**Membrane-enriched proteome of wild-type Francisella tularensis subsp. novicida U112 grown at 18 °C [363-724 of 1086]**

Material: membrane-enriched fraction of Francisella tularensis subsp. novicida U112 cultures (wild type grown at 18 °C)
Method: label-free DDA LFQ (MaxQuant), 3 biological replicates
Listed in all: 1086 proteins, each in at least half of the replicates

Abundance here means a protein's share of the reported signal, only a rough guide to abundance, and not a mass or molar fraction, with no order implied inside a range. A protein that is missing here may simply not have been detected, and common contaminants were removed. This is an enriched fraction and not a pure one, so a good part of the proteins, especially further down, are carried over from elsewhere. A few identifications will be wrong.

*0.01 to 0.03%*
Gene name	Name
adhC	S-(hydroxymethyl)glutathione dehydrogenase
adk	Adenylate kinase
aspS	Aspartate--tRNA(Asp/Asn) ligase
bamB	Outer membrane protein assembly factor BamB
blc	Outer membrane lipoprotein Blc
carB	Carbamoyl-phosphate synthase large chain
cfa	Cyclopropane fatty acid synthase, methyltransferase
clpP	ATP-dependent Clp protease proteolytic subunit
cls	Cardiolipin synthetase
coaE	Dephospho-CoA kinase
comL	Outer membrane protein assembly factor BamD
coq7	3-demethoxyubiquinol 3-hydroxylase
corA	Divalent inorganic cation transporter
cydC	ABC-type transport ATP-binding protein CydC
fabZ	3-hydroxyacyl-[acyl-carrier-protein] dehydratase FabZ
fimT	Type IV pili, pilus assembly protein
FTN_0022	Histidine acid phosphatase
FTN_0032	Uncharacterized protein
FTN_0039	Uncharacterized protein
FTN_0047	Uncharacterized protein
FTN_0130	Glycosyl transferase, group 1
FTN_0132	Uncharacterized protein
FTN_0137	Uncharacterized protein
FTN_0139	Uncharacterized protein
FTN_0140	ABC-type anion transport system, duplicated permease component
FTN_0151	ABC-type nitrate/sulfonate/bicarbonate transport system, ATPase component
FTN_0169	UPF0114 protein FTN_0169
FTN_0185	Outer membrane protein
FTN_0203	Uncharacterized protein
FTN_0204	MoxR-like ATPase
FTN_0205	DUF58 domain-containing protein
FTN_0206	Uncharacterized protein
FTN_0207	von Willebrand factor type A domain protein
FTN_0210	DUF7939 domain-containing protein
FTN_0267	Uncharacterized protein
FTN_0307	Pilus assembly protein
FTN_0308	Uncharacterized protein
FTN_0322	VacJ like lipoprotein
FTN_0325	Uncharacterized protein
FTN_0328	ATP-binding cassette (ABC) superfamily protein
FTN_0334	Uncharacterized protein
FTN_0394	Heavy metal cation transport ATPase
FTN_0407	Amino acid transporter (AAT) family protein
FTN_0449	Uncharacterized protein
FTN_0451	Signal transduction protein with a PAS, a PAC, an EAL and a GGDEF domain
FTN_0460	SCP2 domain-containing protein
FTN_0471	NADPH-dependent FMN reductase
FTN_0534	Conserved hypothetical membrane protein
FTN_0546	Dolichyl-phosphate-mannose-protein mannosyltransferase family protein
FTN_0575	Uncharacterized protein
FTN_0599	Gamma-glutamylcyclotransferase
FTN_0634	Oxidoreductase, short chain dehydrogenase/reductase family
FTN_0635	Serine-type D-Ala-D-Ala carboxypeptidase
FTN_0655	Ribosomal RNA small subunit methyltransferase D
FTN_0682	UPF0434 protein FTN_0682
FTN_0715	Uncharacterized protein
FTN_0744	Uncharacterized protein
FTN_0745	Uncharacterized protein
FTN_0765	Choloylglycine hydrolase family protein
FTN_0841	ThiJ/PfpI family protein
FTN_0848	Amino acid antiporter
FTN_0903	Uncharacterized protein
FTN_0911	Glycosyl hydrolases family 31 protein
FTN_0918	Uncharacterized protein
FTN_0932	ABC transporter, ATP-binding protein
FTN_0934	Microcin J25-processing protein McjB C-terminal domain-containing protein
FTN_0936	Uncharacterized protein
FTN_0958	Peroxiredoxin, AhpC-TSA family protein
FTN_0966	Uncharacterized protein
FTN_0976	ThiF family protein
FTN_1006	Transporter-associated protein, HlyC/CorC family
FTN_1049	Oxidoreductase
FTN_1073	DNA/RNA endonuclease G
FTN_1103	Bacterial lipoprotein FTN_1103
FTN_1111	Mur ligase family protein
FTN_1163	Oligoketide cyclase/lipid transport protein
FTN_1181	Hypothetical membrane protein
FTN_1217	ATP-binding cassette (ABC) superfamily protein
FTN_1230	Uncharacterized protein
FTN_1252	Choloylglycine hydrolase family protein
FTN_1254	Uncharacterized protein
FTN_1255	Glycosyl transferase, family 8
FTN_1258	Dual-action ribosomal maturation protein DarP
FTN_1266	ABC-type transport system permease protein
FTN_1273	Long chain fatty acid CoA ligase
FTN_1297	Uncharacterized protein
FTN_1316	Type IV / VI secretion system DotU domain-containing protein
FTN_1369	Uncharacterized protein
FTN_1380	Aspartate/tyrosine/aromatic aminotransferase
FTN_1382	Uncharacterized protein
FTN_1444	Ornithine cyclodeaminase
FTN_1453	Two-component regulator, sensor histidine kinase
FTN_1454	NAD/FAD-binding protein
FTN_1458	DUF3833 domain-containing protein
FTN_1459	Short chain dehydrogenase
FTN_1505	Uncharacterized protein
FTN_1618	Uncharacterized protein
FTN_1643	Glutaredoxin
FTN_1656	Uncharacterized protein
FTN_1719	Formate dehydrogenase
FTN_1735	Uncharacterized protein
FTN_1753	Rieske (2Fe-2S) domain protein
FTN_1762	(Putative) drug resistance ATPase-1 (Drug RA1) family protein
FTN_1769	Heat shock protein, HSP20 family
ftsI	Cell division protein, peptidoglycan synthetase (PBP)
ftsY	Signal recognition particle receptor FtsY
fumA	Fumarate hydratase class I
fur	Ferric uptake regulation protein
gatB	Aspartyl/glutamyl-tRNA(Asn/Gln) amidotransferase subunit B
glmM	Phosphoglucosamine mutase
glmS	Glutamine--fructose-6-phosphate aminotransferase [isomerizing]
glmU	Bifunctional protein GlmU
glyQ	Glycine--tRNA ligase alpha subunit
glyS	Glycine--tRNA ligase beta subunit
greA	Transcription elongation factor GreA
groES	Co-chaperonin GroES
gshA	Glutamate--cysteine ligase
gtrB	Glycosyl transferase
guaB	Inosine-5-monophosphate dehydrogenase
hemH	Ferrochelatase
hemL	Glutamate-1-semialdehyde 2,1-aminomutase
hflX	GTPase HflX
hisS	Histidine--tRNA ligase
hrpA	HrpA-like helicase
iglA	Intracellular growth locus protein A
iglC	Intracellular growth locus protein C
ileS	Isoleucine--tRNA ligase
ilvD	Dihydroxy-acid dehydratase
ilvE	Branched-chain-amino-acid aminotransferase
ilvN	Acetolactate synthase small subunit
infA	Translation initiation factor IF-1
kbl	2-amino-3-ketobutyrate coenzyme A ligase
kdoH1	BNR/Asp-box repeat protein
kdpA	Potassium-transporting ATPase potassium-binding subunit
kpsC	Capsule polysaccharide export protein KpsC
leuA	2-isopropylmalate synthase
lptE	LPS-assembly lipoprotein LptE
lpxK	Tetraacyldisaccharide 4'-kinase
lysP	Lysine:H+ symporter
maeA	NAD-dependent malic enzyme
map	Methionine aminopeptidase
metK	S-adenosylmethionine synthase
minE	Cell division topological specificity factor
mltA	Membrane-bound lytic murein transglycosylase A
nuoH	NADH-quinone oxidoreductase subunit H
ompH	Outer membrane protein OmpH
oppC	Peptide/opine/nickel uptake transporter (PepT) family protein
parA	Chromosome partition protein A, ATPase
parE	DNA topoisomerase 4 subunit B
pckA	Phosphoenolpyruvate carboxykinase (ATP)
pdpD	Uncharacterized protein
pdxT	Pyridoxal 5'-phosphate synthase subunit PdxT
pgk	Phosphoglycerate kinase
pheS	Phenylalanine--tRNA ligase alpha subunit
pheT	Phenylalanine--tRNA ligase beta subunit
pilN	Type IV pili associated protein
pilO	Type IV pili glycosylation protein
pilQ	Type IV pili secretin component
pilT	Type IV pili nucleotide-binding protein
ppa	Inorganic pyrophosphatase
ppdK	Pyruvate, phosphate dikinase
prsA	Ribose-phosphate pyrophosphokinase
purA	Adenylosuccinate synthetase
purB	Adenylosuccinate lyase
purF	Amidophosphoribosyltransferase
purH	Bifunctional purine biosynthesis protein PurH
purL	Phosphoribosylformylglycinamidine synthase
rimP	Ribosome maturation factor RimP
rlmN	Dual-specificity RNA methyltransferase RlmN
rpiA	Ribose-5-phosphate isomerase A
rpmH	Large ribosomal subunit protein bL34
rpoZ	DNA-directed RNA polymerase subunit omega
rpsU	30S ribosomal protein S21
sdaA	L-serine dehydratase
secB1	Protein-export protein SecB 1
secB2	Protein-export protein SecB 2
sodC	Superoxide dismutase
sspA	Stringent starvation protein A
sufB	SufS activator complex, sufB subunit
sufC	SufS activator complex, sufC subunit
thrA	Bifunctional aspartokinase/homoserine dehydrogenase
tolA	Group A colicin translocation tolA protein
tolC	Outer membrane efflux protein, tolC
tolR	Tol-Pal system protein TolR
trpB	Tryptophan synthase beta chain
ttcA1	tRNA-cytidine(32) 2-sulfurtransferase 1
ttcA2	tRNA-cytidine(32) 2-sulfurtransferase 2
tyrS	Tyrosine--tRNA ligase
ubiF	2-octaprenyl-3-methyl-6-methoxy-1,4-benzoquinol hydroxylase
ubiG	Ubiquinone biosynthesis O-methyltransferase
upp	Uracil phosphoribosyltransferase
valS	Valine--tRNA ligase
wbtE	UDP-glucose/GDP-mannose dehydrogenase family protein
wbtG	Glycosyl transferase, group 1
wbtP	Galactosyl transferase
yhbY	RNA-binding protein
yjfH	tRNA/rRNA methyltransferase

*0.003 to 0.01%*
Symbol	Protein name
alaS	Alanine--tRNA ligase
apaH	Bis(5-nucleosyl)-tetraphosphatase, symmetrical
apt	Adenine phosphoribosyltransferase
bamA	Outer membrane protein assembly factor BamA
betT	Betaine/carnitine/choline transporter (BCCT) family protein
bglX	Glycosyl hydrolase family 3
blaA	Beta-lactamase
cscK	ROK family protein
cynT	Carbonic anhydrase
cyoE	Protoheme IX farnesyltransferase
cysN	Sulfate adenylyltransferase subunit 1
ddl	D-alanine--D-alanine ligase
deoB	Phosphopentomutase
dfp	Coenzyme A biosynthesis bifunctional protein CoaBC
dnaB	Replicative DNA helicase
dnaG	DNA primase
dnaX	DNA polymerase III subunit gamma/tau
dxs	1-deoxy-D-xylulose-5-phosphate synthase
era	GTPase Era
eriC	Cl-:H+ antiporter
fabD	Malonyl CoA-acyl carrier protein transacylase
fkpB	Peptidyl-prolyl cis-trans isomerase
frr	Ribosome-recycling factor
ftnA	Ferritin
FTN_0034	Uncharacterized protein
FTN_0042	Uncharacterized protein
FTN_0044	Uncharacterized protein
FTN_0067	Uncharacterized protein
FTN_0082	Predicted hydrolase of the HAD superfamily
FTN_0083	Uncharacterized protein
FTN_0084	DNA/RNA helicase
FTN_0103	Uncharacterized protein
FTN_0118	Serine peptidase, S49 family
FTN_0133	Ribonuclease II family protein
FTN_0134	Carboxylesterase/phospholipase family protein
FTN_0143	Monovalent cation:proton antiporter
FTN_0180	Dienelactone hydrolase family protein
FTN_0194	Major facilitator superfamily (MFS) transport protein
FTN_0208	Hypothetical membrane protein with von Willebrand factor type A domain
FTN_0290	Uncharacterized protein
FTN_0312	Drug:H+ antiporter-1 (DHA1) family protein
FTN_0320	Uncharacterized protein
FTN_0344	Aspartate:alanine exchanger (AAE) family protein
FTN_0389	Type IV pili, pilus assembly protein
FTN_0424	UPF0102 protein FTN_0424
FTN_0439	Uncharacterized protein
FTN_0480	Uncharacterized protein
FTN_0482	Uncharacterized protein
FTN_0491	Uncharacterized protein
FTN_0615	Uncharacterized protein
FTN_0618	ROK family protein
FTN_0658	Uncharacterized protein
FTN_0697	chorismate mutase
FTN_0700	L-Ala-D/L-Glu epimerase
FTN_0705	Abortive infection bacteriophage resistance protein
FTN_0763	Thioesterase superfamily protein
FTN_0782	Uncharacterized protein
FTN_0788	Uncharacterized protein
FTN_0802	Uncharacterized protein
FTN_0810	ROK family protein
FTN_0828	Uncharacterized protein
FTN_0854	Amidinotransferase
FTN_0904	Uncharacterized protein
FTN_0952	Prepilin-type N-terminal cleavage/methylation domain-containing protein
FTN_0974	Haloacid dehalogenase-like hydrolase
FTN_0983	Ribonucleoside-diphosphate reductase subunit beta
FTN_0984	ABC transporter, ATP-binding protein
FTN_1061	Acid phosphatase, HAD superfamily protein
FTN_1066	Transporter-associated protein, HlyC/CorC family
FTN_1069	Uncharacterized protein
FTN_1072	Beta-lactamase
FTN_1130	Amino acid-polyamine-organocation (APC) superfamily
FTN_1133	Uncharacterized protein
FTN_1146	Aminotransferase
FTN_1150	Ribosome biogenesis GTPase A
FTN_1172	Uncharacterized protein
FTN_1192	Chitin-binding protein
FTN_1216	Uncharacterized protein
FTN_1257	Uncharacterized protein
FTN_1260	Hypothetical membrane protein
FTN_1265	Peptidoglycan hydrolase
FTN_1269	Uncharacterized protein
FTN_1311	Type VI lipoprotein IgE-like C-terminal domain-containing protein
FTN_1362	Uncharacterized protein
FTN_1385	Uncharacterized protein
FTN_1390	Zn-dependent hydrolase
FTN_1398	Acetyltransferase
FTN_1413	AAA family-ATPase
FTN_1455	Uncharacterized protein
FTN_1472	ADP/GDP-polyphosphate phosphotransferase
FTN_1507	Pilus assembly protein
FTN_1519	Uncharacterized protein
FTN_1542	UPF0246 protein FTN_1542
FTN_1557	Oxidoreductase iron/ascorbate family protein
FTN_1628	Transcriptional regulator, LysR family
FTN_1688	Uncharacterized protein
FTN_1696	Uncharacterized protein
FTN_1705	Peptidase, U32 family
FTN_1708	ATP-binding cassette (ABC) superfamily protein
FTN_1736	Uncharacterized protein
FTN_1748	Ferredoxin
ftsB	Cell division protein FtsB
galU	UTP--glucose-1-phosphate uridylyltransferase
gatA	Glutamyl-tRNA(Gln) amidotransferase subunit A
gcvPB	Probable glycine dehydrogenase (decarboxylating) subunit 2
ggt	Gamma-glutamyltranspeptidase
glgP	Alpha-1,4 glucan phosphorylase
glnS	Glutamine--tRNA ligase
glpQ	Glycerophosphoryl diester phosphodiesterase
gltX	Glutamate--tRNA ligase
gor	Glutathione reductase
gplX	Fructose-1,6-bisphosphatase
gpmI	2,3-bisphosphoglycerate-independent phosphoglycerate mutase
grxB	Glutaredoxin 2
hemE	Uroporphyrinogen decarboxylase
hemG	Protoporphyrinogen oxidase
hslR	Heat shock protein 15
hslV	ATP-dependent protease subunit HslV
htpX	Zn-dependent protease with chaperone function
iglD	Intracellular growth locus protein D
ispH	4-hydroxy-3-methylbut-2-enyl diphosphate reductase
kdpC	Potassium-transporting ATPase KdpC subunit
kdsA	2-dehydro-3-deoxyphosphooctonate aldolase
leuS	Leucine--tRNA ligase
lipA	Lipoyl synthase
lldD	L-lactate dehydrogenase
lnt	Apolipoprotein N-acyltransferase
lpxF	Lipid A 4'-phosphatase
lpxH	UDP-2,3-diacylglucosamine hydrolase
mdaB	NADPH-quinone reductase (Modulator of drug activity B)
metG	Methionine--tRNA ligase
metlQ	Methionine uptake transporter (MUT) family protein, membrane and periplasmic protein
mfd	Transcription-repair-coupling factor
mglA	Macrophage growth locus, protein A
mglB	Macrophage growth locus, subunit B
minC	Probable septum site-determining protein MinC
mnmG	tRNA uridine 5-carboxymethylaminomethyl modification enzyme MnmG
mraY	Phospho-N-acetylmuramoyl-pentapeptide-transferase
oxyR	Oxidative stress transcriptional regulator
pepN	Aminopeptidase N
pgi	Glucose-6-phosphate isomerase
pilB	Type IV pili ATPase
ppx	Exopolyphosphatase
prlC	Oligopeptidase A
prmB	50S ribosomal protein L3 glutamine methyltransferase
pyrG	CTP synthase
rbfA	Ribosome-binding factor A
rbn	tRNA processing ribonuclease BN
rimK	Glutathione synthase/ribosomal protein S6 modification enzyme
rimO	Ribosomal protein uS12 methylthiotransferase RimO
rluC	Pseudouridine synthase
rsmG	Ribosomal RNA small subunit methyltransferase G
ruvA	Holliday junction branch migration complex subunit RuvA
ruvB	Holliday junction branch migration complex subunit RuvB
serS	Serine--tRNA ligase
spoT	GDP diphosphokinase/guanosine-3,5-bis(Diphosphate) 3-diphosphatase
sufD	SufS activator complex, sufD subunit
tgt	Queuine tRNA-ribosyltransferase
thrC	Threonine synthase
trmB	tRNA (guanine-N(7)-)-methyltransferase
trpA	Tryptophan synthase alpha chain
trxB	Thioredoxin reductase
ubiH	2-octaprenyl-6-methoxyphenyl hydroxylase
udhA	Soluble pyridine nucleotide transhydrogenase
yjjK	(Putative) drug resistance ATPase-1 (Drug RA1) family protein